# Mphosph6 – M-phase phosphoprotein 6, Mus musculus

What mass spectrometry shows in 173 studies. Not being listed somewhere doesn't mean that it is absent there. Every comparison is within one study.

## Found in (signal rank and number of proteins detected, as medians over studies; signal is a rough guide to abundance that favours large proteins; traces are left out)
* MIN6 cells: #890 of 8300 (1 study)
* MII oocytes: #900 of 5200 (3 studies, 810 to 940)
* 1-cell embryo: #890 of 2500 (1 study)
* pluripotent stem cells: #1900 of 7000 (1 study)
* pancreatic cancer organoids: #1700 of 5100 (1 study)
* lymph node T cells: #2000 of 7000 (1 study)
* late 1-cell embryo: #1800 of 5200 (2 studies)
* oocytes: #1300 of 2000 (5 studies, 180 to 2900)
* small cell lung cancer cells: #2200 of 5700 (1 study)
* ovary: #2600 of 7900 (1 study)
* CD8+ T cells: #2400 of 6700 (12 studies, middle half 2100 to 3400)
* marginal zone B cells: #2100 of 4900 (1 study)
* splenic marginal zone B cells: #2100 of 4900 (1 study)
* embryo: #2200 of 5400 (2 studies, 810 to 3700)
* bone marrow-derived macrophages: #2900 of 8000 (2 studies, 2400 to 3300)
* Neuro-2a cells: #2700 of 7200 (2 studies, 1900 to 3600)
* pancreatic cancer cells: #2900 of 7100 (1 study)
* CD4+ T cells: #2900 of 7100 (7 studies, 2200 to 3400)
* T cells: #2800 of 6100 (3 studies, 2200 to 3300)
* lung adenocarcinoma cells: #2700 of 5500 (1 study)
* kidney medullary cells: #2400 of 4200 (1 study)
* microglia: #3000 of 6700 (4 studies, 2300 to 4100)
* mIMCD-3 cells: #2700 of 5100 (2 studies, 2300 to 3000)
* immortalized bone marrow-derived macrophages: #2800 of 5400 (2 studies, 2600 to 2900)
* embryonic stem cells: #2700 of 5000 (19 studies, middle half 2500 to 3000)
* spleen T cells: #2200 of 3300 (1 study)
* CGR8 cells: #2900 of 6000 (1 study)
* glomerulus: #3000 of 6300 (1 study)
* cortical neurons: #3200 of 7000 (2 studies, 2300 to 4200)
* activated splenocytes: #2800 of 5000 (1 study)
* hematopoietic progenitor cells: #3200 of 6600 (1 study)
* spermatogonia: #3000 of 5900 (2 studies, 2500 to 3500)
* LLC cells: #2900 of 5500 (1 study)
* BV-2 cells: #3100 of 6200 (3 studies, 3000 to 3500)
* E0771 cells: #3100 of 6000 (1 study)
* anterior presomitic mesoderm: #3500 of 7500 (1 study)
* somites: #3500 of 7500 (1 study)
* bone marrow inflammatory monocytes: #3300 of 6700 (1 study)
* activated B cells: #3600 of 7800 (2 studies, 3200 to 4000)
* hepatoma cells: #3800 of 8600 (1 study)
* liver: #3300 of 6500 (9 studies, middle half 2700 to 4600)
* posterior presomitic mesoderm: #3600 of 7400 (1 study)
* spinal cord stem cell cultures: #3000 of 4900 (1 study)
* MH22a cells: #3400 of 6300 (1 study)
* neural stem cells: #3300 of 6000 (2 studies, 1800 to 4800)
* blastocyst: #3100 of 5200 (2 studies, 2700 to 3500)
* retinal progenitor cells: #3000 of 4700 (1 study)
* natural killer cells: #2900 of 4600 (2 studies, 2900 to 3000)
* RAW264.7 cells: #3400 of 6200 (1 study)
* testis: #4300 of 9600 (2 studies, 4200 to 4300)
* Th17 cells: #3400 of 6000 (1 study)
* J774A.1 cells: #3400 of 5900 (1 study)
* NIH-3T3 cells: #3600 of 6800 (2 studies, 3100 to 4200)
* primary myoblasts: #3400 of 6000 (1 study)
* Th2 cells: #3800 of 7200 (2 studies, 2900 to 4600)
* BMA3.1A7 cells: #3300 of 5500 (1 study)
* blood progenitor cells: #4100 of 8300 (1 study)
* B16 cells: #3400 of 5600 (1 study)
* NSC-34 cells: #3700 of 6300 (1 study)
* intestine: #3600 of 6000 (2 studies, 3000 to 4200)
* N9 microglia: #3700 of 6300 (1 study)
* gastruloids: #3300 of 5000 (1 study)
* embryonic fibroblasts: #3900 of 6900 (10 studies, middle half 3000 to 4100)
* spleen: #4100 of 7500 (3 studies, 2700 to 5200)
* head: #3600 of 5800 (1 study)
* Hoxb8 progenitor cells: #3300 of 4800 (1 study)
* embryonic cerebral cortex: #3700 of 6200 (2 studies, 2600 to 4800)
* thymus: #4400 of 7900 (2 studies, 3700 to 5200)
* podocytes: #4300 of 7400 (1 study)
* Hepa 1-6 cells: #4400 of 7800 (1 study)
* cytotoxic T cells: #4100 of 6700 (4 studies, 3200 to 4600)
* embryo head: #4300 of 7400 (1 study)
* Ba/F3 cells: #3800 of 5700 (1 study)
* splenic red pulp macrophages: #4100 of 6400 (1 study)
* retina: #4200 of 6800 (2 studies, 3600 to 4900)
* colon epithelium (Mus musculus with Citrobacter rodentium): #4100 of 6300 (1 study)
* MutuDC cells: #4300 of 6400 (1 study)
* B cells: #4100 of 6000 (3 studies, 1400 to 4700)
* liver sinusoidal endothelial cells: #4300 of 6500 (1 study)
* fibroblasts: #4800 of 7900 (1 study)
* hepatocytes: #4400 of 6600 (3 studies, 2300 to 4900)
* ML-1 cells: #4600 of 7000 (1 study)
* cultured microglia: #4600 of 7000 (1 study)
* visceral adipose tissue: #5200 of 8700 (1 study)
* round spermatids: #4700 of 7000 (1 study)
* colon: #5300 of 8700 (2 studies, 4800 to 5700)
* neuroblastoma tumor: #5100 of 8200 (2 studies, 4300 to 6000)
* colon epithelial cells: #5000 of 7700 (1 study)
* B16-F10 cells: #4900 of 7400 (1 study)
* brown adipose tissue: #5100 of 7900 (1 study)
* IMG microglial cells: #5100 of 7700 (2 studies, 4900 to 5200)
* glomeruli: #5800 of 9700 (1 study)
* pancreas: #5200 of 7900 (1 study)
* subcutaneous adipose tissue: #5600 of 8700 (1 study)
* lung: #6700 of 9700 (1 study)

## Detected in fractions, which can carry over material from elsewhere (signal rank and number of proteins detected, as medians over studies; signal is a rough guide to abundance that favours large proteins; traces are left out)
* embryonic stem cells, nucleus: #900 of 4900 (2 studies, 580 to 1200)
* embryonic stem cells, chromatin: #1200 of 6100 (2 studies, 1000 to 1300)
* kidney, nuclear extract: #1400 of 7200 (1 study)
* liver, nuclear extract: #1600 of 6500 (1 study)
* pluripotent stem cells, chromatin: #1600 of 5600 (1 study)

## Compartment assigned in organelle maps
* nucleus, non-chromatin: E14TG2a cells
* nucleus: liver

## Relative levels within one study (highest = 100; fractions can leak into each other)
* MII oocytes 100, late 1-cell embryo 40, late 2-cell embryo 11
* MII oocytes 100, late 1-cell embryo 38, blastocyst 15, late 2-cell embryo 13, down to morula 9
* microglia 100, BV-2 cells 55, cultured microglia 12

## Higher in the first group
* LPS + IL-4 stimulation vs naive — primary B cells from mouse lymph nodes, activated in culture — 2.1x (n=3)
* leukemia with homozygous mutant IL7R vs control pro/pre-B cells — sorted CD45-intermediate B220-intermediate IgM-negative pro- and pre-B cell precursors from bone marrow of mice — 1.6x (n=3)
* MG132 (9 h) vs untreated (9 h) — cultured early preimplantation embryos of mice — 2.9x (n=2)
* wild-type Citrobacter rodentium infection vs uninfected — intestinal epithelial cells isolated from the colon of mice — 1.8x (n=2)

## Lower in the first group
* anti-CD40 (40 h) vs naive — B cells purified from lymph nodes of adult C57BL/6 mice — 1.8x (n=3)
* anti-IgM (40 h) vs naive — B cells purified from lymph nodes of adult C57BL/6 mice — 1.9x (n=3)
* anti-IgM + anti-CD40 (40 h) vs naive — B cells purified from lymph nodes of adult C57BL/6 mice — 1.5x (n=3)
* Compound 27 Elovl1 inhibitor (5 days) vs vehicle — cytoplasmic fraction of bone marrow cells from INR leukemic mice co-cultured with bone marrow endothelial cells — 1.6x (n=3)
* C. rodentium-attached vs non-attached cells, CRM12 infection at 6 dpi — EpCAM+ colonic epithelial cells sorted from distal colon of C57BL/6 mice — 1.4x (n=3)
* untreated culture for 12 h vs 0 h — cultured early preimplantation embryos of mice — 2.5x (n=2)
* mTOR inhibitor (48 h) vs untreated — mouse E14 embryonic stem cells — 1.9x (n=3)
* Ctu1 knockout vs control, both with 50 nM rapamycin — mouse EPP2 pancreatic cancer cells with doxycycline-induced Cas9 — 1.5x (n=5)
* Elp3 knockout vs control, both with 50 nM rapamycin — mouse EPP2 pancreatic cancer cells with doxycycline-induced Cas9 — 1.6x (n=5)
* Pam3CSK4 (100 ng/mL, 6 h) vs untreated — immortalized bone-marrow-derived macrophages from mice — 2.2x (n=3)
* Pam3CSK4 priming then transfected Kdo2-lipid A vs untreated — immortalized bone-marrow-derived macrophages from mice — 2.2x (n=3)
* Pam3CSK4 priming then transfected lipid IVa vs untreated — immortalized bone-marrow-derived macrophages from mice — 1.7x (n=3)
* late 1-cell embryos vs MII oocytes — late 1-cell embryos of B6D2F1 mice vs metaphase II oocytes of B6D2F1 mice — 2.5x (n=2)
* late 1-cell embryo vs MII oocyte — mouse oocytes and preimplantation embryos — 2.7x (n=3)
* late 2-cell embryos vs late 1-cell embryos — late 2-cell embryos of B6D2F1 mice vs late 1-cell embryos of B6D2F1 mice — 3.7x (n=2)
* late 2-cell embryo vs late 1-cell embryo — mouse oocytes and preimplantation embryos — 2.8x (n=3)
* 24 h 2D culture of primary hepatocytes vs whole liver — primary hepatocytes isolated from liver of adult male C57BL/6NTac mice and 2D-cultured vs liver of adult male C57BL/6NTac mice — 2.1x (n=8)

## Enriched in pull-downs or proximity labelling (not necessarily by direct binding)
* mTurbo-RBM7 (10 min biotin) vs untagged cells (10 min biotin) — streptavidin pull-downs from mouse embryonic stem cells — quantified only in RBM7 10 min (n=3)

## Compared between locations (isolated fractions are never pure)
* lung vs liver, ZT7 — Mus musculus nuclear extract — 3x lower (n=3)
* nucleus vs whole cell input — mouse neural stem cells — 1.6x higher (n=4)